# Calcoco1 – Calcium-binding and coiled-coil domain-containing protein 1, Mus musculus

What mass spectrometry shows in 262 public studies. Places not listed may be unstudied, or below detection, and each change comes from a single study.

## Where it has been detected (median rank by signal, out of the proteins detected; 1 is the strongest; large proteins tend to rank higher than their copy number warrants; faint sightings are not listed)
- mini-oocytes: no. 1000 of 6000 (1 study)
- E0771 cells: no. 1300 of 6000 (1 study)
- ovary: no. 1600 of 7900 (1 study)
- pulmonary artery smooth muscle cells: no. 860 of 2200 (1 study)
- cortical thymic epithelial cells: no. 1000 of 2900 (1 study)
- B16 cells: no. 1500 of 5600 (1 study)
- MH22a cells: no. 1600 of 6300 (1 study)
- full-grown oocytes: no. 1200 of 3200 (2 studies, 1100 to 1300)
- naive CD4+ T cells: no. 1500 of 4500 (1 study)
- reticulocytes: no. 980 of 2000 (1 study)
- late 2-cell embryo: no. 1700 of 5200 (2 studies, 1600 to 1700)
- embryonic cerebral cortex: no. 1700 of 5300 (1 study)
- ML-1 cells: no. 1900 of 7000 (1 study)
- lung adenocarcinoma cells: no. 1700 of 5500 (1 study)
- dentate gyrus: no. 1500 of 3800 (2 studies, 1300 to 1600)
- striatum: no. 1800 of 5700 (7 studies, 1100 to 2500)
- round spermatids: no. 1900 of 6100 (2 studies, 1600 to 2300)
- thalamus: no. 2300 of 8800 (1 study)
- B16-F10 cells: no. 2100 of 7400 (1 study)
- late 1-cell embryo: no. 1800 of 5200 (2 studies)
- MII oocytes: no. 1800 of 5200 (2 studies, 1800 to 1900)
- oocytes: no. 1500 of 3700 (3 studies, 1300 to 2000)
- frontal cortex: no. 1900 of 5400 (2 studies, 1700 to 2100)
- Hoxb8 progenitor cells: no. 1800 of 4800 (1 study)
- prefrontal cortex: no. 2000 of 5600 (4 studies, 1600 to 2700)
- lens fiber cells: no. 1300 of 2300 (1 study)
- mast cells: no. 2200 of 6600 (1 study)
- lung fibroblasts: no. 2400 of 7100 (1 study)
- 1-cell embryo: no. 1400 of 2500 (1 study)
- LLC cells: no. 2200 of 5500 (1 study)
- hippocampus: no. 2100 of 5000 (26 studies, middle half 1400 to 2600)
- B cells: no. 2500 of 7000 (2 studies, 1600 to 3400)
- cerebral cortex: no. 2400 of 6300 (11 studies, middle half 2100 to 2800)
- brain: no. 2300 of 5800 (30 studies, middle half 1800 to 2800)
- CGR8 cells: no. 2500 of 6000 (1 study)
- retina: no. 2300 of 5400 (6 studies, 920 to 3500)
- spermatogonia: no. 2500 of 5900 (2 studies, 2400 to 2600)
- neural retina: no. 2600 of 6200 (2 studies, 2200 to 2900)
- embryo: no. 2400 of 5400 (2 studies, 2000 to 2900)
- thymus: no. 3000 of 7900 (2 studies, 1500 to 4500)
- thoracic aorta: no. 3000 of 7900 (1 study)
- spleen: no. 3000 of 7500 (3 studies, 1500 to 5200)
- morula: no. 2300 of 4300 (2 studies, 2200 to 2400)
- heart left ventricle: no. 2500 of 5100 (2 studies, 2400 to 2600)
- olfactory bulb: no. 2100 of 3600 (3 studies, 1800 to 2400)
- C2C12 myotubes: no. 2400 of 4700 (2 studies, 1700 to 3200)
- activated splenocytes: no. 2500 of 5000 (1 study)
- Hepa 1-6 cells: no. 3200 of 7800 (1 study)
- nucleus accumbens: no. 2600 of 5400 (1 study)
- cancer-associated fibroblasts: no. 2800 of 5500 (1 study)
- cortical neurons: no. 3200 of 7300 (2 studies, 2200 to 4200)
- inhibitory forebrain neurons: no. 2300 of 3800 (1 study)
- liver sinusoidal endothelial cells: no. 3100 of 6500 (1 study)
- forebrain excitatory neurons: no. 2600 of 4700 (1 study)
- heart: no. 2600 of 4600 (7 studies, 840 to 4300)
- testis: no. 3400 of 7200 (5 studies, 1700 to 4700)
- cortex: no. 2600 of 4200 (1 study)
- muscle stem cells: no. 3400 of 6900 (1 study)
- subcutaneous adipose tissue: no. 3800 of 8700 (1 study)
- midbrain: no. 3000 of 5100 (1 study)
- NIH-3T3 cells: no. 3400 of 6800 (3 studies, 2600 to 4500)
- visceral adipose tissue: no. 3300 of 6400 (2 studies, 2800 to 3900)
- pancreatic cancer cells: no. 3500 of 7100 (1 study)
- hepatoma cells: no. 3900 of 8600 (1 study)
- immortalized bone marrow-derived macrophages: no. 3000 of 5100 (3 studies, 2400 to 4300)
- posterior presomitic mesoderm: no. 3700 of 7400 (1 study)
- sperm: no. 2800 of 4200 (1 study)
- diaphragm: no. 3400 of 6100 (1 study)
- skeletal muscle: no. 3200 of 5100 (2 studies, 2100 to 4200)
- dorsal root ganglion: no. 4200 of 8800 (2 studies, 3600 to 4700)
- mIMCD3 cells: no. 3300 of 5500 (1 study)
- embryonic stem cells: no. 3400 of 5700 (14 studies, middle half 2800 to 3800)
- forearm bone: no. 3600 of 6400 (1 study)
- BV-2 cells: no. 3900 of 7100 (2 studies, 3800 to 3900)
- activated CD4+ T cells: no. 3200 of 4800 (1 study)
- forebrain: no. 4000 of 7600 (1 study)
- podocytes: no. 4000 of 7400 (1 study)
- cerebellum: no. 3700 of 6600 (5 studies, 2000 to 4400)
- CD8+ T cells: no. 3800 of 6700 (3 studies, 3300 to 4700)
- bone marrow-derived macrophages: no. 4100 of 7800 (1 study)
- Th2 cells: no. 4000 of 7200 (1 study)
- gonadal white adipocytes: no. 4200 of 7600 (1 study)
- liver: no. 4300 of 8300 (6 studies, 1900 to 5800)
- kidney: no. 4400 of 7900 (3 studies, 3600 to 5600)
- somites: no. 4300 of 7500 (1 study)
- hippocampal neurons: no. 4200 of 7300 (2 studies, 3500 to 4900)
- spermatocytes: no. 4100 of 7000 (1 study)
- BMA3.1A7 cells: no. 3700 of 5500 (1 study)
- MEF cells: no. 3600 of 5100 (1 study)
- hypothalamus: no. 4200 of 7100 (3 studies, 3800 to 4600)
- primary myoblasts: no. 3900 of 6000 (1 study)
- lung: no. 4100 of 6600 (11 studies, middle half 2700 to 4600)
- lung tumor: no. 3800 of 5500 (1 study)
- glomerulus: no. 4300 of 7400 (2 studies, 4300 to 4400)
- microglia: no. 4500 of 7700 (2 studies, 3700 to 5200)
- femur: no. 4000 of 6200 (1 study)
- embryo head: no. 4400 of 7400 (1 study)
- glomeruli: no. 5100 of 9700 (1 study)
- CD4+ T cells: no. 4300 of 7100 (2 studies, 4100 to 4600)
- brown adipose tissue: no. 4000 of 6100 (3 studies, 3200 to 4500)
- embryonic fibroblasts: no. 4300 of 6900 (11 studies, middle half 3300 to 4800)
- epididymal white adipose tissue: no. 4000 of 6100 (2 studies, 3300 to 4800)
- Ba/F3 cells: no. 3900 of 5700 (1 study)
- anterior presomitic mesoderm: no. 4500 of 7500 (1 study)
- paw skin: no. 4400 of 6900 (2 studies, 4300 to 4400)
- cardiac outflow tract: no. 4200 of 6200 (1 study)
- pelvis: no. 4200 of 6100 (1 study)
- astrocytes: no. 4400 of 6800 (2 studies, 3700 to 5100)
- pluripotent stem cells: no. 4500 of 7000 (1 study)
- gonadal adipose tissue: no. 4300 of 6400 (1 study)
- sciatic nerve: no. 4400 of 6400 (3 studies, 2900 to 4900)
- blood progenitor cells: no. 5200 of 8300 (1 study)
- pancreatic islets: no. 5300 of 8500 (2 studies, 5100 to 5500)
- spinal cord stem cell cultures: no. 5100 of 7700 (1 study)
- stomach: no. 5100 of 7700 (1 study)
- T cells: no. 5100 of 7400 (1 study)
- IMG microglial cells: no. 5500 of 8100 (1 study)
- primary neurons: no. 5900 of 9200 (1 study)

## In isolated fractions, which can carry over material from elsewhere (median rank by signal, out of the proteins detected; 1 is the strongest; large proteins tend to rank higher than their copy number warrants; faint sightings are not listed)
- cerebral cortex, synaptoneurosomes: no. 1900 of 8600 (1 study)

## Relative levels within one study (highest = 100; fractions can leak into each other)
- late 2-cell embryo 100, MII oocytes 94, late 1-cell embryo 94, 4-cell embryo 92, down to blastocyst 35
- BV-2 cells 100, microglia 16, cultured microglia 7
- brain 100, kidney 40, liver 35

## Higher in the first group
- rapamycin vs no rapamycin, both with anti-IgM + anti-CD40 + IL-4 — primary B cells from mouse lymph nodes, activated in culture — 17-fold (n=3)
- anti-CD40 (40 h) vs naive — B cells purified from lymph nodes of adult C57BL/6 mice — 4.3-fold (n=3)
- anti-CD40 + IL-4 (40 h) vs naive — B cells purified from lymph nodes of adult C57BL/6 mice — 6.8-fold (n=3)
- anti-IgM (40 h) vs naive — B cells purified from lymph nodes of adult C57BL/6 mice — 9.1-fold (n=3)
- anti-IgM + anti-CD40 (40 h) vs naive — B cells purified from lymph nodes of adult C57BL/6 mice — 6-fold (n=3); this study has 2 more such comparisons
- quizartinib (24 h) vs untreated — mouse Ba/F3 cells expressing FLT3-ITD with the insertion in the juxtamembrane domain — 2.2-fold (n=4)
- 4 weeks vs 1 week of age — brain of C57BL/6J mice — 3.6-fold (n=9)
- sorafenib vs DMSO — C2C12 mouse myotubes — 1.9-fold (n=3)
- PD184352 (2 uM) vs no inhibitor, both GP33-stimulated for 24 h — CD8 T cells sorted from lymph nodes of P14 TCR-transgenic mice after in vitro peptide stimulation — 2.8-fold (n=3)
- Foxk1 knockout vs wild type, CD3/CD28 stimulation for 24 h — CD8+ T cells from wild-type mice — 2.1-fold (n=4)
- CD3/CD28 stimulation for 48 h vs not stimulated, Foxk1 knockout — CD8+ T cells from wild-type mice — 1.8-fold (n=4)
- 24 h of epiblast-like cell induction vs untreated — mouse embryonic stem cells (E14TG2a) differentiated towards epiblast-like cells — 3.6-fold (n=4)
- 48 h of epiblast-like cell induction vs untreated — mouse embryonic stem cells (E14TG2a) differentiated towards epiblast-like cells — 4.1-fold (n=4)
- 72 h of epiblast-like cell induction vs untreated — mouse embryonic stem cells (E14TG2a) differentiated towards epiblast-like cells — 4.2-fold (n=4)
- serum/LIF steady state vs 2iL ground state — mouse E14Tg2a embryonic stem cells — 2-fold (n=3)
- epiblast-like stem cells (72 h) vs 2iL ground state — mouse E14Tg2a embryonic stem cells — 2.8-fold (n=3)
- 2iL to serum/LIF for 1 day vs 2iL — mouse E14Tg2a embryonic stem cells — 2.3-fold (n=3)
- 2iL to serum/LIF for 3 days vs 2iL — mouse E14Tg2a embryonic stem cells — 1.7-fold (n=3)
- 48 h vs 0 h — mouse embryonic stem cell-derived gastruloids — 2.3-fold (n=3)
- heterozygous Chchd10 mutant knock-in vs wild type — heart tissue of mice — 1.3-fold (n=4)
- Alpk3 W1538X mutant (control AAV9) vs wild type — hearts of adult C57BL/6J mice — 6.3-fold (n=5)
- 6-AN/Cys@ZIF-8 (24 h) vs untreated — mouse Hepa1-6 hepatoma cells — 2-fold (n=4)
- Foxn1 overexpression vs GFP control, both in normoxia — cultured mouse keratinocytes co-cultured with dermal fibroblasts — 2.2-fold
- Foxn1 overexpression vs GFP control, both in hypoxia — cultured mouse keratinocytes co-cultured with dermal fibroblasts — 3.5-fold
- sepsis-associated acute kidney injury vs sepsis without kidney injury, both 24 h after LPS — kidney of adult male C57BL/6 mice — 2.1-fold (n=6)
- hepatocyte-specific HyD-LIR-Venus expression (Alb-Cre) vs HyD-LIR flox/flox control without Cre — livers of 5-week-old HyD-LIR flox/flox mice — 8.6-fold
- CDAHFD vs regular chow — liver of mice — 2.2-fold (n=6)
- liver-specific Lonp1 knockout vs wild type — liver of mice — 1.6-fold (n=3)
- hepatocyte-specific Atg7 knockout vs control — cytoplasmic fraction of livers from 3-month-old C57BL/6 mice — 18-fold
- osmotic stress (sucrose 450 mosm/L, 24 h) vs control medium, both mock transfected — mouse embryonic fibroblast (MEF) cells — 3.4-fold (n=5)
- osmotic stress (sucrose 450 mosm/L, 24 h) vs control medium, both Bpgm knockdown — mouse embryonic fibroblast (MEF) cells — 3.9-fold (n=5)
- valinomycin vs vehicle — mouse NIH-3T3 fibroblasts — 1.7-fold (n=3)
- cerulein-induced acute pancreatitis vs sham — pancreas of mice — 2-fold (n=6)
- beta-cell Vps41 knockout vs floxed control — pancreatic islets of female mice — 11-fold (n=3)
- zygotene vs leptotene spermatocytes — sorted male germ cells from mouse testis — 2-fold (n=3)
- early pachytene vs zygotene spermatocytes — sorted male germ cells from mouse testis — 1.9-fold (n=3)
- fluvastatin pre-treatment vs none, both LPS + IL-4 in normal medium — splenic B cells from adult C57BL/6J mice — 2.2-fold (n=4)
- fluvastatin pre-treatment vs none, both LPS + IL-4 in cholesterol-free medium — splenic B cells from adult C57BL/6J mice — 2.7-fold (n=4)

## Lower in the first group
- TLR9 ligand added vs none, in wild-type B cells stimulated with anti-IgM and anti-CD40 — splenic CD23+ B cells from mice, purified and stimulated in vitro — 2.7-fold (n=4)
- TLR9 ligand added vs none, in Rock1 knockout B cells stimulated with anti-IgM and anti-CD40 — splenic CD23+ B cells from mice, purified and stimulated in vitro — 3-fold (n=4)
- FOXO inhibitor vs none, both under mTOR inhibitor for 2 days — single pre-implantation mouse embryos — 1.9-fold (n=5)
- FOXO inhibitor vs none, both under mTOR inhibitor for 5 days — single pre-implantation mouse embryos — 1.9-fold (n=4)
- FOXO inhibitor vs none, both with L-carnitine under mTOR inhibitor for 5 days — single pre-implantation mouse embryos — 2-fold (n=5)
- FOXK1 overexpression vs empty vector, non-stimulated — primary CD4+ T cells from mice transduced with a Foxk1 vector vs primary CD4+ T cells from mice transduced with an empty vector — 1.8-fold (n=4)
- FOXK1 overexpression vs empty vector, both activated with CD3/CD28 for 24 h — primary CD4+ T cells from mice transduced with a Foxk1 vector vs primary CD4+ T cells from mice transduced with an empty vector — 1.8-fold (n=4)
- FOXK1 overexpression vs empty vector, both activated with CD3/CD28 for 48 h — primary CD4+ T cells from mice transduced with a Foxk1 vector vs primary CD4+ T cells from mice transduced with an empty vector — 2-fold (n=4)
- late G1 (high phospho-Rb) vs G0/early G1 (low phospho-Rb) — activated OT-1 CD8 T cells expanded in culture from mouse lymph nodes, fixed and sorted by cell cycle phase — 2.3-fold (n=3)
- DSS colitis day 80 vs healthy — decellularized extracellular matrix of colon from mice — 5.7-fold (n=5)
- day 4 neutrophils vs day 0 progenitors, control cells — neutrophils differentiated from mouse Hoxb8 cells for 4 days vs mouse Hoxb8 cell-derived progenitors, before differentiation — quantified only in d0 control (n=3)
- extracellular Kdo2-lipid A (1 ng/mL, 24 h) vs untreated — immortalized bone-marrow-derived macrophages from mice — 2.8-fold (n=3)
- wild-type Citrobacter rodentium infection vs uninfected — intestinal epithelial cells isolated from the colon of mice — 1.5-fold (n=2)
- postnatal day 15 vs day 10 — oocytes isolated from mouse ovaries — 2.3-fold (n=6)
- round spermatids vs late diplotene spermatocytes — sorted male germ cells from mouse testis — 1.6-fold (n=3)
- pathogenic Th2 (TSLP + anti-GITR) vs classical Th2 polarisation, in HDAC1 knockout cells — in vitro polarised CD4+ T cells from spleen and lymph nodes of mice — 1.9-fold (n=4)

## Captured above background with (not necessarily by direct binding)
- AP-2 alpha immunoprecipitation vs control IgG immunoprecipitation — anti-AP-2 alpha and control IgG immunoprecipitates from cerebellum of 8-week-old wild-type mice — quantified only in AP-2 alpha IP (n=4)
- LysoTag lysosome IP vs mock IP, wild-type VPS35 — anti-HA pull-downs from immortalized mouse embryonic fibroblasts — 13-fold (n=6)
- LysoTag lysosome IP vs mock IP, VPS35 D620N — anti-HA pull-downs from immortalized mouse embryonic fibroblasts — quantified only in D620N lysosome IP (n=6)
- LysoTag lysosome IP vs mock IP — anti-HA pull-downs from homozygous VPS35 D620N knock-in mouse embryonic fibroblasts — 6.3-fold (n=6)
- R3 peptide pull-down vs A3 control peptide pull-down — pull-downs with biotinylated peptides from sciatic nerve axoplasm of mice — quantified only in R3 peptide (n=3)
- PSD-targeted TurboID vs no TurboID — streptavidin pull-downs from somatosensory cortex of Tlx3-Cre mice (layer 5 IT neurons) — quantified only in Tlx3 PSD (n=2)
- PSD-targeted TurboID vs no TurboID — streptavidin pull-downs from somatosensory cortex of Sim1-Cre mice (layer 5 PT neurons) — quantified only in Sim1 PSD (n=2)

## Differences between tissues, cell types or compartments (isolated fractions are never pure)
- cerebellum vs frontal cortex — Mus musculus — 2-fold lower (n=8)
- cTECs vs mTECs — Mus musculus — 2-fold higher (n=3)
- kidney vs brain — Mus musculus — 2.5-fold lower (n=2)
- liver vs brain — Mus musculus — 2.9-fold lower (n=2)

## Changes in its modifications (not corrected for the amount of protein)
- S208 phosphorylation (Q8CGU1): dexamethasone vs untreated, both unstimulated — mouse 3T3-L1 adipocytes differentiated in culture — 2-fold lower (n=4)
- S208 phosphorylation (Q8CGU1): TNF vs untreated, both unstimulated — mouse 3T3-L1 adipocytes differentiated in culture — 2.3-fold lower (n=4)
- S208 phosphorylation (Q8CGU1): HBSS starvation (1 h) vs fed DMEM, in ULK1-re-expressing cells — ULK1/ULK2 double knockout mouse embryonic fibroblasts — 2-fold higher (n=5)
- S208 phosphorylation (Q8CGU1): human ULK1 re-expression vs vector control, both starved in HBSS — ULK1/ULK2 double knockout mouse embryonic fibroblasts — 5.6-fold higher (n=5)
- S563 phosphorylation (Q8CGU1): dexamethasone vs untreated, both insulin-stimulated — mouse 3T3-L1 adipocytes differentiated in culture — 1.7-fold higher (n=4)
- S563 phosphorylation (Q8CGU1): dexamethasone vs untreated, both unstimulated — mouse 3T3-L1 adipocytes differentiated in culture — 1.8-fold higher (n=4)
- S563 phosphorylation (Q8CGU1): ruxolitinib and EPO vs EPO alone, wild-type JAK2 — mouse Ba/F3 pro-B cells expressing JAK2 — quantified only in WT RUX+EPO (n=4)
- S563 phosphorylation (Q8CGU1): human ULK1 re-expression vs vector control, both starved in HBSS — ULK1/ULK2 double knockout mouse embryonic fibroblasts — 2.3-fold lower (n=5)
- S563 phosphorylation (Q8CGU1): 72 h of epiblast-like cell induction vs untreated — mouse embryonic stem cells (E14TG2a) differentiated towards epiblast-like cells — quantified only in 72 h (n=4)
- S595 phosphorylation (Q8CGU1): EPO vs untreated, wild-type JAK2 — mouse Ba/F3 pro-B cells expressing JAK2 — 2.2-fold higher (n=4)
- S597 phosphorylation (Q8CGU1): Ybx1 shRNA knockdown vs non-targeting shRNA — mouse Ba/F3 pro-B cells expressing JAK2 V617F — 2.3-fold higher (n=4)